TARDBP – TAR DNA-binding protein 43 in Felis catus

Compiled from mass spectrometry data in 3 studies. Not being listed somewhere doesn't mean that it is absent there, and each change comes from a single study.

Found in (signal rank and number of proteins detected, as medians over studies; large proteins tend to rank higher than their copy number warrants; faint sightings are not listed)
* renal medulla [rank 1100 of 2400 (1 study)]
* brain [rank 890 of 1300 (1 study)]
* renal cortex [rank 1600 of 2600 (1 study)]
* oocytes [rank 2100 of 3200 (1 study)]